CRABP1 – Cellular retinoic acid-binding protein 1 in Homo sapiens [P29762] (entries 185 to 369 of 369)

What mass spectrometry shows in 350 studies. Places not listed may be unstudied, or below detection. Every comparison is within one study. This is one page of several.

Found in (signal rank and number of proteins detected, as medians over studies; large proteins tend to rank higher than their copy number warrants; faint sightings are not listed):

• kidney cortex [no. 3500 of 6200 (1 study)]
• OVCAR-3 cells [no. 4200 of 8700 (2 studies, 3400 to 4900)]
• medulloblastoma tumor [no. 4100 of 8300 (1 study)]
• hippocampal graft (Homo sapiens with Mus musculus) [no. 4000 of 7600 (1 study)]
• HEK293 cells [no. 4100 of 7700 (7 studies, 2900 to 5600)]
• A549 cells [no. 4100 of 7500 (1 study)]
• entorhinal cortex [no. 3300 of 4800 (1 study)]
• DAOY cells [no. 4100 of 7000 (1 study)]
• KYSE-270 cells [no. 4500 of 8300 (1 study)]
• THP-1 macrophages (Homo sapiens with Vaccinia virus) [no. 4400 of 7200 (1 study)]
• CD34+ hematopoietic stem/progenitor cells [no. 4300 of 7000 (1 study)]
• GSC456 glioblastoma stem cells [no. 4500 of 7000 (1 study)]
• lung [no. 5500 of 9800 (2 studies, 3800 to 7100)]
• retinal pigment epithelium [no. 4700 of 7100 (1 study)]
• MCF7 and T47D cells [no. 4900 of 7400 (1 study)]
• 22Rv1 cells [no. 5100 of 7300 (1 study)]
• colorectal tumor [no. 6100 of 10000 (1 study)]
• A549 cells (Homo sapiens with Influenza A virus) [no. 5700 of 8600 (1 study)]
• HCT116 cells [no. 7100 of 11000 (1 study)]

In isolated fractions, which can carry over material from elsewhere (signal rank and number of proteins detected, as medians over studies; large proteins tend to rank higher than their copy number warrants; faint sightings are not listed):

• iPSC-derived motor neurons, synaptosomes [no. 14 of 3300 (1 study)]
• retina, lysis buffer extract [no. 19 of 4400 (1 study)]
• retina, RIPA buffer extract [no. 38 of 4600 (1 study)]
• neuroblastoma tumoroids, culture medium [no. 93 of 1200 (1 study)]
• cerebrospinal fluid, extracellular vesicles [no. 61 of 470 (1 study)]
• NBL-S cells, plasma membrane [no. 200 of 4800 (1 study)]
• retina, extracellular vesicles [no. 190 of 1300 (1 study)]
• cerebral organoids, extracellular vesicles [no. 190 of 1300 (1 study)]
• tumoroids, culture medium [no. 160 of 760 (1 study)]
• Ewing sarcoma xenograft tumors, plasma membrane (Homo sapiens with Mus musculus) [no. 260 of 1800 (1 study)]
• kidney organoids, extracellular matrix [no. 410 of 3500 (1 study)]
• induced pluripotent stem cells, mitochondria-enriched membranes [no. 410 of 3300 (1 study)]
• induced pluripotent stem cells, culture medium [no. 280 of 1600 (1 study)]
• iPSC-derived astrocytes, extracellular vesicles [no. 440 of 3600 (1 study)]
• iPSC-derived cortical neurons, insoluble fraction [no. 430 of 3200 (1 study)]
• frontal cortex, sarkosyl-insoluble fraction [no. 370 of 2100 (1 study)]
• hippocampus, RIPA buffer extract [no. 530 of 4200 (1 study)]
• brain, sarkosyl-insoluble fraction [no. 480 of 2500 (1 study)]
• KE-37 cells, centrosomes [no. 580 of 3000 (1 study)]
• iPSC-derived astrocytes, extracellular vesicles (Homo sapiens with JC polyomavirus) [no. 670 of 3600 (1 study)]
• hippocampus, lysis buffer extract [no. 970 of 4300 (1 study)]
• kidney organoids, cellular fraction [no. 1100 of 4100 (1 study)]
• neuroblastoma xenograft, plasma membrane [no. 1200 of 4400 (1 study)]
• SK-N-AS cells, plasma membrane [no. 1200 of 4400 (1 study)]

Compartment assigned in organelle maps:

• cytosol [THP-1 cells]

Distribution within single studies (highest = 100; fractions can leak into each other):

• autonomic ganglia cancer cell lines 100, bone cancer cell lines 40, prostate cancer cell lines 7, breast cancer cell lines 3, down to thyroid cancer cells 1
• HCC1569 cells 100, MCF7 cells 12, BT-549 cells 12, HCC1937 cells 11, down to SK-BR-3 cells 7
• HCC2157 cells 100, HCC1599 cells 19, HCC1937 cells 12, MDA-MB-468 cells 11, down to MDA-MB-231 cells 9
• cortical neurons 100, neural progenitor cells 32, induced pluripotent stem cells 19
• embryoid bodies 100, induced pluripotent stem cells 36, foreskin fibroblasts 7
• induced pluripotent stem cells 100, HT-29 cells 7, RKO cells 4
• embryoid bodies 100, embryonic stem cells 30, foreskin fibroblasts 24
• embryonic stem cells 100, embryoid bodies 61, foreskin fibroblasts 20
• THP-1 cells 100, SKM-1 cells 76, SET-2 cells 6, MM1 cells 5, down to U-937 cells 2
• KARPAS-45 cells 100, MOLT-4 cells 89, MOLT-3 cells 89, PF-382 cells 71, down to COG-LL-394h cells 2
• COR-L24 cells 100, KYSE-270 cells 3, TT cells 1, SU.86.86 cells 1
• spinal cord 100, striatum 71, subplate 45, cerebellar white matter 37, down to medial ganglionic eminence 8
• induced pluripotent stem cells 100
• SNU-182 cells 100, Huh7 cells 14, HuH-6 cells 3, PH5CH hepatocytes 2
• MCF7 cells 100
• SNU-182 cells 100, Huh7 cells 14, Huh-6 cells 3, PH5CH cells 2
• NBL-S cells 100, SH-SY5Y cells 11, NLF cells 7
• KURAMOCHI cells 100, OVSAHO cells 15, CaOV3 cells 9, SK-OV-3 cells 7, down to A2780 cells 3
• fractions of neural stem cells: cytosol 100, whole 85, nucleus 28
• NOMO-1 cells 100

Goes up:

• ZDHHC9 knockdown vs control shRNA, in human 143B osteosarcoma cells: 2.4x (n=3)
• long-term zinc treatment vs untreated, in human 22Rv1 prostate cancer cells: 4.3x (n=3)
• doxycycline-induced EWSR1-FLI1 knockdown vs untreated, in human A673 Ewing sarcoma cells with doxycycline-inducible EWSR1-FLI1 shRNA: 2.5x (n=3)
• day 25 vs day 0 of differentiation, in human cerebral organoids derived from stem cells: 3x (n=4)
• day 43 vs day 0 of differentiation, in human cerebral organoids derived from stem cells: 3.2x (n=4)
• day 70 vs day 0 of differentiation, in human cerebral organoids derived from stem cells: 3.3x (n=4)
• day 120 vs day 0 of differentiation, in human cerebral organoids derived from stem cells: 2.8x (n=4)
• neurons vs neural progenitor cells, in cortical neurons differentiated from human induced pluripotent stem cells vs neural progenitor cells differentiated from human induced pluripotent stem cells: 3.1x (n=6)
• 14 days of differentiation (PBS) vs undifferentiated, in human neural stem cells differentiated in culture for 14 days vs human neural stem cells in culture: 2.8x (n=3)
• embryoid bodies vs iPSCs, in embryoid bodies differentiated from human hi12 iPSCs vs human hi12 induced pluripotent stem cells: 2.6x (n=3)
• embryoid body differentiation vs undifferentiated stem cells, in embryoid bodies differentiated from human H9 embryonic stem cells vs human H9 embryonic stem cells: 3.3x (n=3)
• doxycycline-induced EWSR1-FLI1 knockdown vs untreated, in human EW-22 Ewing sarcoma cells with doxycycline-inducible EWSR1-FLI1 shRNA: 3.6x (n=3)
• doxycycline-induced EWSR1-FLI1 knockdown vs untreated, in human EW-24 Ewing sarcoma cells with doxycycline-inducible EWSR1-FLI1 shRNA: 2.4x (n=3)
• doxycycline-induced EWSR1-ERG knockdown vs untreated, in human EW-3 Ewing sarcoma cells with doxycycline-inducible EWSR1-ERG shRNA: 1.7x (n=3)
• invasive carcinoma vs FOXJ1-negative epithelium, in laser-microdissected epithelial cells from human fallopian tube lesions and high-grade serous carcinoma: quantified only in invasive HGSC (n=6)
• Alzheimer's disease (Braak 4-6) vs non-demented controls (Braak 0-3), in frontal cortex tissue homogenates from human donors: 1.7x (n=30)
• 5 µM FRB44 vs untreated, in patient-derived GNS166 glioma stem cells cultured as adherent neural stem cell cultures: quantified only in FRB44 (n=4)
• YRDC knockdown vs control knockdown, both in high threonine medium, in human GSC456 glioblastoma stem cells: 1.4x (n=4)
• COX6B1 knockout vs wild type, in human HEK293 cells: 2.4x (n=3)
• ATP5F1B knockout vs wild type, in human HEK293 cells: 3.2x (n=3)
• hypoxia (1% O2, 1 week) vs normoxia (21% O2), in human HEK293 wild-type cells: 2.7x (n=3)
• HNF4A DNA-binding domain deletion vs wild type, at day 16, in immature hepatocytes (day 16 of differentiation) derived from human embryonic stem cells: quantified only in Day 16 DBD mutant (n=4)
• 9 days of differentiation vs undifferentiated iPSCs, in human iPSC-derived NGN2-induced glial-free excitatory neurons (igNeurons) differentiated from iPSCs: 23x (n=3)
• FAM134C-GFP rescue vs double knockout without rescue, in human H9 embryonic stem cell-derived induced neurons at day 12 of differentiation: 1.8x (n=3)
• penta ER-phagy receptor knockout vs wild type, in human H9 embryonic stem cell-derived induced neurons at day 20 of differentiation: 1.5x (n=4)
• day 7 of neuronal induction vs undifferentiated iPSCs, in human iPSC-derived cells carrying doxycycline-inducible NGN2, cultured feeder-free: 4.2x (n=3)
• day 14 of neuronal induction vs undifferentiated iPSCs, in human iPSC-derived cells carrying doxycycline-inducible NGN2, cultured feeder-free: 3.2x (n=3)
• iPSC 201B7 vs parental dermal fibroblasts, in human induced pluripotent stem cells 201B7 vs human dermal fibroblasts HDF1388 in culture: quantified only in iPSC (n=3)
• day 7 of neuronal differentiation vs undifferentiated iPSCs, in human KOLF2.1J iPSCs differentiated into neurons in culture: 2.5x (n=5)
• day 10 of neuronal differentiation vs undifferentiated iPSCs, in human KOLF2.1J iPSCs differentiated into neurons in culture: 4.2x (n=5)
• day 14 of neuronal differentiation vs undifferentiated iPSCs, in human KOLF2.1J iPSCs differentiated into neurons in culture: 5.3x (n=5)
• day 21 of neuronal differentiation vs undifferentiated iPSCs, in human KOLF2.1J iPSCs differentiated into neurons in culture: 3x (n=5)
• day 28 of neuronal differentiation vs undifferentiated iPSCs, in human KOLF2.1J iPSCs differentiated into neurons in culture: 2.2x (n=5)
• day 34 vs day 22 of differentiation, in kidney organoids differentiated from human induced pluripotent stem cells: 4.6x (n=3)
• day 15 of differentiation vs day 0, wild type, in human LUHMES cells differentiated towards neurons in culture: quantified only in WT day 15 (n=3)
• large cell neuroendocrine carcinoma vs adenocarcinoma, in early-stage non-small cell lung cancer tumours: 2.8x (n=10)
• formalin-fixed paraffin-embedded vs fresh frozen preservation, in WHO grade I meningioma tumour tissue from patients: 1.8x (n=8)
• doxycycline-induced EWSR1-FLI1 knockdown vs untreated, in human MHH-ES-1 Ewing sarcoma cells with doxycycline-inducible EWSR1-FLI1 shRNA: 1.8x (n=3)
• differentiation time point 10 vs time point 1, in human iPSC-derived patterned motor neurons: 5.7x (n=2)
• 3D neurosphere culture vs 2D monolayer culture, in iPSC-derived neural stem cells from human donors: 1.4x (n=5)
• day 21 neural stem cells vs day 0 iPSCs, in 3D neural stem cell spheroids derived from human SBAD2 iPSCs by neural induction vs human SBAD2 induced pluripotent stem cells: 9.9x (n=5)
• EZH2 inhibitor vs DMSO, in human OCI-Ly18 diffuse large B cell lymphoma cells: 1.7x (n=4)
• DOT1L inhibitor plus EZH2 inhibitor vs DMSO, in human OCI-Ly18 diffuse large B cell lymphoma cells: 2.5x (n=4)
• RMC-7977 (168 h) vs DMSO, in human PANC-1 pancreatic cancer cells: 11x (n=3)
• day 59 duct-like organoids vs day 13 pancreatic progenitors, in pancreatic cells differentiated in vitro from human embryonic stem cell line HUES8: 2.1x (n=3)
• PC3 prostate cancer cells vs benign RWPE-1 cells, both in MEM, in human PC3 prostate cancer cells vs human RWPE-1 benign prostate epithelial cells: quantified only in PC3 (n=3)
• doxycycline-induced EWSR1-FLI1 knockdown vs untreated, in human POE Ewing sarcoma cells with doxycycline-inducible EWSR1-FLI1 shRNA: 4.3x (n=3)
• doxycycline-induced EWSR1-FLI1 knockdown vs untreated, in human RD-ES Ewing sarcoma cells with doxycycline-inducible EWSR1-FLI1 shRNA: 2.2x (n=3)
• day 3 vs day 0 of neuronal induction, 2D culture, in human ReNcell neural stem cells differentiated into neurons: 15x (n=2)
• day 8 vs day 0 of neuronal induction, 2D culture, in human ReNcell neural stem cells differentiated into neurons: 12x (n=2)
• day 18 vs day 0 of neuronal induction, 2D culture, in human ReNcell neural stem cells differentiated into neurons: 3.5x (n=2)
• day 3 vs day 0 of neuronal induction, 3D culture, in human ReNcell neural stem cells differentiated into neurons: 2.9x (n=2); this study has 2 more such comparisons
• 12 h after enzymatic dissociation vs undissociated monolayer, in human induced pluripotent stem cell-derived retinal pigment epithelium monolayers: 1.3x (n=3)
• doxycycline-induced EWSR1-FLI1 knockdown vs untreated, in human RH-1 Ewing sarcoma cells with doxycycline-inducible EWSR1-FLI1 shRNA: 1.7x (n=3)
• differentiated vs undifferentiated, wild type, in human SH-SY5Y neuroblastoma cells: 5.1x (n=3)
• FT671 vs DMSO, undifferentiated, in human SH-SY5Y neuroblastoma cells: 1.5x (n=3)
• retinoic acid then retinoic acid plus TPA in 10% FBS for 6 days vs undifferentiated, in human SH-SY5Y neuroblastoma cells: 2x (n=3)
• retinoic acid then retinoic acid plus TPA in 3% FBS for 6 days vs undifferentiated, in human SH-SY5Y neuroblastoma cells: 2x (n=3)
• doxycycline-induced EWSR1-FLI1 knockdown vs untreated, in human SK-ES-1 Ewing sarcoma cells with doxycycline-inducible EWSR1-FLI1 shRNA: 3.4x (n=3)
• 500 nM decitabine vs untreated, in human SKOV3-IP1 ovarian cancer cells: 2.2x (n=3)
• 4 days vs 0 min of differentiation, in human pluripotent stem cells differentiating into cerebral organoids: 1.4x (n=4)
• 8 days vs 0 min of differentiation, in human pluripotent stem cells differentiating into cerebral organoids: 1.4x (n=4)
• doxycycline-induced EWSR1-FLI1 knockdown vs untreated, in human TC-32 Ewing sarcoma cells with doxycycline-inducible EWSR1-FLI1 shRNA: 1.8x (n=3)
• semantic dementia vs non-demented controls, in laser-microdissected grey matter of temporal cortex from human post-mortem brain: 1.8x (n=22)
• early-onset Alzheimer's disease vs age-matched cognitively unimpaired younger controls, in post-mortem middle temporal lobe grey matter from human donors: 2.1x (n=11)
• late-onset Alzheimer's disease vs age-matched cognitively unimpaired older controls, in post-mortem middle temporal lobe grey matter from human donors: 1.8x (n=31)

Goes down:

• bleomycin (60 ug/mL, 72 h) vs DMSO control, in human A549 lung adenocarcinoma cells: 1.7x (n=5)
• cortical organoids (IDMA medium) vs undifferentiated iPSCs, in 10-week cortical organoids differentiated from human induced pluripotent stem cells vs human induced pluripotent stem cells (UCLiOO017-A-1 line): 3.4x (n=3)
• embryoid body differentiation vs undifferentiated stem cells, in embryoid bodies differentiated from human HS980 embryonic stem cells vs human HS980 embryonic stem cells: 1.6x (n=3)
• HNF4A DNA-binding domain deletion vs wild type, at day 9, in hepatic progenitor cells (day 9 of differentiation) derived from human embryonic stem cells: 1.9x (n=4)
• HNF4A SUMO consensus motif mutant (K365R, D367A) vs wild type, at day 9, in hepatic progenitor cells (day 9 of differentiation) derived from human embryonic stem cells: 5.6x (n=4)
• PHLDA1 silencing vs control shRNA, in human IMR-32 neuroblastoma cells stably transduced with shRNA lentivirus: 3.1x (n=5)
• induced hepatocytes vs iPSCs, both control, in induced hepatocytes differentiated from human iPSCs in culture vs human induced pluripotent stem cells: 8.7x (n=5)
• day 1 vs day 0 of neuronal differentiation, in H9 human embryonic stem cells differentiating into induced neurons by NGN2 induction: 1.3x (n=2)
• day 2 vs day 0 of neuronal differentiation, in H9 human embryonic stem cells differentiating into induced neurons by NGN2 induction: 2x (n=2)
• day 4 vs day 0 of neuronal differentiation, in H9 human embryonic stem cells differentiating into induced neurons by NGN2 induction: 3.8x (n=2)
• day 6 vs day 0 of neuronal differentiation, in H9 human embryonic stem cells differentiating into induced neurons by NGN2 induction: 2.9x (n=2); this study has 7 more such comparisons
• day 15 vs day 9 of differentiation, in human iPSC-derived NGN2-induced glial-free excitatory neurons (igNeurons) differentiated from iPSCs: 1.6x (n=3)
• day 21 vs day 15 of differentiation, in human iPSC-derived NGN2-induced glial-free excitatory neurons (igNeurons) differentiated from iPSCs: 2.5x (n=3)
• FAM134C-GFP expression vs wild type, in human H9 embryonic stem cell-derived induced neurons at day 12 of differentiation: 1.6x (n=3)
• day 60 vs day 5 of maturation, wild type, in human iPSC-derived cardiomyocytes: 17x (n=3)
• day 60 vs day 5 of maturation, cTnC D65A mutant, in human iPSC-derived cardiomyocytes: 27x (n=3)
• iPSC-derived endothelial cells (day 21) vs undifferentiated iPSCs, in human iPSC-derived endothelial cells vs human induced pluripotent stem cells: quantified only in iPSC (n=3)
• day 17 of differentiation vs day 0, in human induced pluripotent stem cells differentiated into keratinocytes in culture: 16x (n=5)
• passage 0 vs day 17 of differentiation, in human induced pluripotent stem cells differentiated into keratinocytes in culture: 3.5x (n=5)
• day 3 vs day 0 of doxycycline-induced NGN3 differentiation, in human NGN3-inducible iPSC-derived neurons (NGN3m line) differentiated in culture: 2.1x (n=3)
• day 5 vs day 0 of doxycycline-induced NGN3 differentiation, in human NGN3-inducible iPSC-derived neurons (NGN3m line) differentiated in culture: 2.4x (n=3)
• day 7 of differentiation vs day 0 iPSCs, in human Ff-I01 iPSCs differentiated into hepatocyte-like cells in 2D culture: 5.2x (n=3)
• day 9 of differentiation vs day 0 iPSCs, in human Ff-I01 iPSCs differentiated into hepatocyte-like cells in 2D culture: 9.5x (n=3)
• day 11 of differentiation vs day 0 iPSCs, in human Ff-I01 iPSCs differentiated into hepatocyte-like cells in 2D culture: 18x (n=3)
• day 13 of differentiation vs day 0 iPSCs, in human Ff-I01 iPSCs differentiated into hepatocyte-like cells in 2D culture: 23x (n=3); this study has 2 more such comparisons
• co-culture with MDA-MB-231 cells (24 h, Transwell) vs culture alone, in human MCF7 breast cancer cells: 1.4x (n=3)
• heterozygous USP7 knockout vs wild type, differentiated, in human SH-SY5Y neuroblastoma cells: 2.1x (n=3)
• differentiation for 10 days vs undifferentiated, wild type, in human SH-SY5Y neuroblastoma cells: quantified only in WT undifferentiated (n=3)
• 7 days after wounding vs 1 day after wounding, in full-thickness skin biopsies from leg wounds of healthy older adults: 1.8x (n=14)
• Semliki Forest virus infection vs mock, in human THP-1 cells: 1.5x (n=4)
• PMA-differentiated M0 macrophages vs undifferentiated THP-1 monocytes, in PMA-differentiated human THP-1 macrophages vs human THP-1 cells: 2.8x (n=3)
• 2% DMSO vs N2B27 medium without DMSO, in human naive pluripotent stem cells differentiated in 2D culture toward trophectoderm: 4.4x
• TA shRNA knockdown vs wild type (10 days), in human WaGa Merkel cell carcinoma cells: 2.5x (n=3)

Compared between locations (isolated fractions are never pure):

• immune-enriched vs tumor-enriched cellular neighborhood, in archival FFPE triple-negative breast cancer tissue, laser-microdissected cellular neighborhoods: 5.7x lower (n=4)
• DCX-YFP high vs DCX-YFP negative cells, time point 1, in FACS-sorted cells from human cerebral organoids carrying a DCX-YFP reporter: 6.6x higher (n=3)
• DCX-YFP positive vs negative cells, time point 2, in FACS-sorted cells from human cerebral organoids carrying a DCX-YFP reporter: 6.9x higher (n=3)
• DCX-YFP positive vs negative cells, time point 3, in FACS-sorted cells from human cerebral organoids carrying a DCX-YFP reporter: 8.2x higher (n=3)
• extracellular vesicles vs input CSF, in Homo sapiens cerebrospinal fluid: 3.9x higher (n=2, technical repeats)
• fibroblasts vs embryonic stem cells, in Homo sapiens: 5.2x lower (n=3)
• fibroblasts vs iPSCs, in Homo sapiens: 5.6x lower (n=3)
• foreskin fibroblasts vs HS980 embryonic stem cells, in Homo sapiens: 4.8x lower (n=3)
• HT-29 cells vs iPSCs, in Homo sapiens: 15x lower (n=3)
• HUVECs vs iPSCs, in Homo sapiens: quantified only in iPSC (n=3)
• hiPS cells vs HEK293 cells, both carrying inducible KRAB-dCas9, in Homo sapiens: 130x higher (n=3)
• neurites vs somata, wild-type ZNF804A, in Homo sapiens iPSC-derived cortical neurons: 1.6x higher (n=5)
• KURAMOCHI vs OVSAHO cells, in Homo sapiens: 6.2x higher (n=6)
• KURAMOCHI vs NIHOVCAR3 cells, in Homo sapiens: 24x higher (n=6)
• KURAMOCHI vs CAOV3 cells, in Homo sapiens: 11x higher (n=6)
• nucleus vs whole cell input, in human neural stem cells: 3x lower (n=4)
• nucleus vs cytosol, in human neural stem cells: 3.6x lower (n=4)
• hSYN1::dTomato+ neurons vs SOX2::EGFP+ progenitors at day 90, in Homo sapiens: 3.3x lower (n=3)
• hSYN1::dTomato+ neurons vs SOX2::EGFP+ progenitors at day 120, in Homo sapiens: 1.3x lower (n=3)
• RKO cells vs iPSCs, in Homo sapiens: 26x lower (n=3)
• spinal cord vs cerebral cortex, in formalin-fixed paraffin-embedded mid-gestation human fetal brain tissue (14-16 gestational weeks): 6.2x higher (n=6)

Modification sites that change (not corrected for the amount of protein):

• S12 phosphorylation (P29762): hypertonic shock for 5 min vs untreated control, in human WTC11 induced pluripotent stem cells in pluripotency medium: 7.7x lower (n=4)